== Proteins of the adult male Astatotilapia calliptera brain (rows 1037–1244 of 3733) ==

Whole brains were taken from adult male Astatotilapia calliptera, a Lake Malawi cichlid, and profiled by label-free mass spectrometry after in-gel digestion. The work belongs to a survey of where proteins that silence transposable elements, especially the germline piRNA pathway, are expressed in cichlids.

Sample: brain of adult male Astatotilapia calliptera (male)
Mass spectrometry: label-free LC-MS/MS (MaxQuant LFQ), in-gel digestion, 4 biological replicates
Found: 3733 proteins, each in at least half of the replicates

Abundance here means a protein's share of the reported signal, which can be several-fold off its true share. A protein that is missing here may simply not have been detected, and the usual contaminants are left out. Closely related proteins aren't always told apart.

syntaxin 12 (stx12): 130 ppm; perilipin-3-like (zgc:77486): 130 ppm; solute carrier family 4 member (slc4a1a): 130 ppm; adenylate kinase 2 (ak2): 130 ppm; lysyl-tRNA synthetase 1 (kars1): 130 ppm; FKBP prolyl isomerase 3 (fkbp3): 130 ppm; GMP reductase 1-like (gmpr2): 130 ppm; cell adhesion molecule 1-like (cadm1a): 130 ppm; 3-phosphoinositide dependent p (pdpk1b): 130 ppm; guanine monophosphate synthase (gmps): 130 ppm; glycerol-3-phosphate dehydroge (gpd1c): 130 ppm; LIM and calponin homology domai (LIMCH1): 130 ppm; ENSACLP00000013161.1: 130 ppm; cytochrome b-c1 complex subunit (uqcrfs1): 130 ppm; neurexin 3a (nrxn3a): 130 ppm; interleukin enhancer binding fa (ilf3b): 130 ppm; N-acylneuraminate cytidylyltrans (CMAS): 120 ppm.
calreticulin-like (ENSACLP00000028940.1): 120 ppm; calpain-1 catalytic subunit-like (capn1b): 120 ppm; potassium voltage-gated chann (kcnc3b): 120 ppm; protein transport protein Sec3 (sec31b): 120 ppm; NADH:ubiquinone oxidoreducta (ndufb3): 120 ppm; COP9 signalosome subunit 2 (cops2): 120 ppm; COP9 signalosome subunit 3 (cops3): 120 ppm; potassium voltage-gated chann (kcnab2b): 120 ppm; solute carrier family 2, fac (slc2a3b): 120 ppm; thymopoietin b (tmpob): 120 ppm; mammalian ependymin-related pro (epdr1): 120 ppm; family with sequence similar (fam171a2b): 120 ppm; aminoacyl tRNA synthetase comp (aimp1a): 120 ppm; cytochrome c oxidase subunit (cox4i2): 120 ppm; tweety family member 1 (ttyh1): 120 ppm; RuvB like AAA ATPase 1 (ruvbl1): 120 ppm; protein disulfide isomerase fam (pdia4): 120 ppm.
ribosomal protein L12 (rpl12): 120 ppm; interleukin enhancer binding f (ilf2): 120 ppm; small nuclear ribonucleopr (snrnp200): 120 ppm; heat shock protein family A (hspa8b): 120 ppm; WD repeat and FYVE domain con (wdfy1): 120 ppm; ribosomal protein L4 (rpl4): 120 ppm; cathepsin D-like (ENSACLP00000016940.1): 120 ppm; ADAM metallopeptidase domain (adam22): 120 ppm; NADH:ubiquinone oxidoreductase (ndufb7): 120 ppm; myosin ID (MYO1D): 120 ppm; ribose 5-phosphate isomerase A (rpia): 120 ppm; RIC8 guanine nucleotide exchan (ric8b): 120 ppm; ENSACLP00000010226.1: 120 ppm; piccolo presynaptic cytomatri (pcloa): 120 ppm; elongation factor Tu GTP bindin (eftud2): 120 ppm; glyoxalase I (GLO1): 120 ppm; glycogen phosphorylase L (pygl): 120 ppm.
protein phosphatase 1H-like (ppm1h): 120 ppm; phosphoglycerate dehydrogenas (phgdh): 120 ppm; early endosome antigen 1 (eea1): 120 ppm; eukaryotic translation initia (eif3s6ip): 120 ppm; protein disulfide isomerase fa (pdia6): 120 ppm; secretion associated Ras rela (sar1b): 120 ppm; amphiphysin (amph): 120 ppm; sorting nexin 6 (snx6): 120 ppm; large proline-rich protein BAG (bag6): 120 ppm; L-lactate dehydrogenase C chain (ldhbb): 120 ppm; ubiquitin conjugating enzyme E2 M (ENSACLP00000022449.1): 120 ppm; trafficking from ER to golgi re (tfg): 120 ppm; alpha-internexin-like (ENSACLP00000021405.1): 120 ppm; pitrilysin metallopeptidase 1 (pitrm1): 110 ppm; glycogen synthase kinase 3 b (gsk3ba): 110 ppm; archain 1 (arcn1b): 110 ppm; endoplasmic reticulum protein (erp44): 110 ppm.
aldehyde dehydrogenase 1 fami (aldh1l2): 110 ppm; non-POU domain containing, octa (nono): 110 ppm; UV excision repair protein R (rad23aa): 110 ppm; glutathione synthetase (gss): 110 ppm; apurinic/apyrimidinic endodeoxyr (apex1): 110 ppm; ezrin (ezrb): 110 ppm; acyl-CoA thioesterase 9 (acot9.2): 110 ppm; carnitine O-acetyltransf (zgc:154046): 110 ppm; glucosylceramidase beta 2 (gba2): 110 ppm; SGT1 homolog, MIS12 kinetochor (sugt1): 110 ppm; suppressor of cancer cell invasio (scai): 110 ppm; CD81 antigen-like (cd81a): 110 ppm; casein kinase II subunit alp (csnk2a1): 110 ppm; protein phosphatase 2 phosphatas (ptpa): 110 ppm; glutathione peroxidase 4b (gpx4b): 110 ppm; acyl-CoA dehydrogenase family (acad8): 110 ppm; NADH dehydrogenase (ndufs8a): 110 ppm.
ribosomal protein S7 (rps7): 110 ppm; syntaxin-4-like (stx4): 110 ppm; eukaryotic translation initia (eif4a2): 110 ppm; complement C1q binding protein (c1qbp): 110 ppm; sorting nexin 12 (snx12): 110 ppm; crystallin, zeta (quinone redu (cryz): 110 ppm; radixin (ENSACLP00000027166.1): 110 ppm; protein AHNAK2-like (ENSACLP00000017291.1): 110 ppm; eukaryotic translation initia (eif4bb): 110 ppm; serine/threonine-protein phos (ppp3cca): 110 ppm; ubiquitin protein ligase E3 co (ubr4): 110 ppm; calcineurin like phosphoester (cpped1): 110 ppm; AMP deaminase 2-like (ampd2a): 110 ppm; protein kinase C and casein (pacsin2): 110 ppm; eukaryotic translation initiation (eif4a3): 110 ppm; USO1 vesicle transport factor (uso1): 110 ppm; methionyl aminopeptidase 1 (metap1): 110 ppm.
beta-arrestin-1 (arrb1): 110 ppm; enoyl-CoA delta isomerase 2 (eci2): 110 ppm; phenazine biosynthesis-like domain-containing pr (ENSACLP00000036594.1): 110 ppm; UBX domain protein 1 (ubxn1): 110 ppm; cadherin 13, H-cadherin (heart (cdh13): 110 ppm; eukaryotic translation initia (eif2s3): 110 ppm; adaptor related protein comple (ap1g1): 110 ppm; ubiquitin-conjugating enzyme E2 L3-like (ENSACLP00000034793.1): 110 ppm; argonaute RISC catalytic compon (ago2): 110 ppm; transgelin 3 (TAGLN3): 110 ppm; ribosomal protein S9 (rps9): 110 ppm; G protein pathway suppressor 1 (gps1): 110 ppm; protein phosphatase 2 regul (ppp2r2d): 110 ppm; proteasome 26S subunit, non-ATP (psmd5): 110 ppm; plasminogen activator inhibi (serbp1b): 110 ppm; nicotinamide phosp (si:dkey-145c18.3): 110 ppm; thiosulfate:glutathione sulfurtransferase-like (ENSACLP00000022824.1): 110 ppm.
N-acetylneuraminic acid syntha (nansa): 110 ppm; acyl-CoA dehydrogenase medium ch (acadm): 110 ppm; cytoskeleton associated protein (ckap5): 110 ppm; VAMP associated protein A (vapal): 110 ppm; plexin A1 (PLXNA1): 110 ppm; phosphatidylinositol transfer (pitpnb): 110 ppm; uncharacterized LOC113032047 (rpz5): 110 ppm; cysteine-rich protein 2-like (crip2l): 110 ppm; Sec23 homolog A, coat complex I (sec23a): 110 ppm; ADP-ribosylation factor-like pro (arl3b): 110 ppm; nectin-2-like (si:ch73-22o12.1): 110 ppm; phosphofurin acidic cluster so (pacs2): 100 ppm; eukaryotic translation init (eif2s1b): 100 ppm; solute carrier family 25 mem (slc25a20): 100 ppm; thioredoxin like 1 (txnl1): 100 ppm; neurexin-3b (nrxn3b): 100 ppm; contactin-associated protei (cntnap2b): 100 ppm.
eukaryotic translation initiat (eif3m): 100 ppm; nucleosome assembly protein 1- (nap1l1): 100 ppm; acylamino-acid-releasing enzym (apeh): 100 ppm; BAI1 associated protein 3 (baiap3): 100 ppm; NADH:ubiquinone oxidoreductase (ndufa6): 100 ppm; liprin-alpha-3-like (ppfia3): 100 ppm; proteasome inhibitor PI31 su (psmf1): 100 ppm; mitogen-activated protein kina (mapk10): 100 ppm; complement C1q-like protein 3 (ENSACLP00000000123.1): 100 ppm; RAP1 GTPase activating protein (RAP1GAP): 100 ppm; NADH dehydrogenase (ndufc2): 100 ppm; metaxin 2 (mtx2): 100 ppm; CRK like proto-oncogene, adapto (crkl): 100 ppm; small nuclear ribonucleoprote (snrpd2): 100 ppm; inorganic pyrophosphatase 2 (ppa2): 100 ppm; hydroxyacyl-CoA dehydrogenase (ENSACLP00000032606.1): 100 ppm; 14 kDa phosphohistidine (si:dkey-51e6.1): 100 ppm.
adapter molecule crk-like (crk): 100 ppm; complement factor I (ENSACLP00000027722.1): 100 ppm; dynein cytoplasmic 1 interme (DYNC1I1): 100 ppm; peroxiredoxin-4-like (prdx4): 100 ppm; kelch repeat and BTB domain c (kbtbd11): 100 ppm; regulator of G-protein signali (RGS6): 100 ppm; ependymin-like (ENSACLP00000016382.1): 100 ppm; protein kinase C and casein ki (pacsin1b): 99 ppm; acid phosphatase 1 (ENSACLP00000023805.1): 99 ppm; zinc metallopeptidase STE2 (zmpste24): 99 ppm; G3BP stress granule assembly f (g3bp1): 99 ppm; transcriptional activator prote (purab): 99 ppm; ubiquitin like modifier activati (UBA6): 99 ppm; NADH:ubiquinone oxidoreductase (ndufb4): 99 ppm; protein kinase cAMP-depende (prkar1ab): 99 ppm; spectrin beta chain, non-erythrocytic 4-like (ENSACLP00000005527.1): 98 ppm; ADP-ribosylarginine hydrolase (adprh): 98 ppm.
integrin subunit alpha V (itgav): 98 ppm; ER membrane protein complex sub (emc1): 98 ppm; eukaryotic translation initi (EIF5AL1): 98 ppm; profilin-1-like (pfn1): 98 ppm; myosin, heavy chain 7B, cardi (myh7ba): 98 ppm; mitochondrial pyruvate carrier 1 (mpc1): 98 ppm; glypican-1-like (gpc1a): 98 ppm; mitochondrial import inner memb (coro7): 98 ppm; myosin, heavy chain 9b, non-mu (myh9b): 98 ppm; elongin C (eloca): 97 ppm; capping actin protein of muscle (capzb): 97 ppm; disco interacting protein 2 ho (dip2a): 97 ppm; family with sequence similari (fam120c): 97 ppm; ATP synthase membrane subunit (atp5mea): 97 ppm; chloride intracellular channel 4 (clic4): 96 ppm; dihydrolipoyllysine-residue suc (dlst): 96 ppm; ENSACLP00000020091.1: 96 ppm.
dynactin subunit 1-like (dctn1a): 96 ppm; eukaryotic translation initiatio (eif5): 96 ppm; complement factor B-like (ENSACLP00000030460.1): 96 ppm; small nuclear ribonucleoprotein p (snrpb): 96 ppm; ras-related protein Rab-14 (rab14l): 96 ppm; hippocalcin-like protein 1 (hpca): 96 ppm; phosphatidylinositol-4-phosph (pip5k1ca): 96 ppm; guided entry of tail-anchored prot (get3): 96 ppm; erythrocyte membrane protein (EPB41L2): 96 ppm; pre-mRNA processing factor 8 (prpf8): 96 ppm; thioredoxin related transmembra (tmx1): 95 ppm; hydroxy-delta-5-steroid dehydro (hsd3b7): 95 ppm; translocase of outer mitochon (tomm40): 95 ppm; ribosomal protein S13 (rps13): 95 ppm; mitochondrial ribosomal prote (mrps36): 94 ppm; microtubule associated protein (mapre1b): 94 ppm; ubiquitin-like modifier activati (uba5): 94 ppm.
small nuclear ribonucleoprote (snrpd3l): 94 ppm; SH3 domain-binding glutamic (sh3bgrl3): 94 ppm; dematin actin binding protein (dmtn): 94 ppm; leucine-rich pentatricopepti (lrpprc): 93 ppm.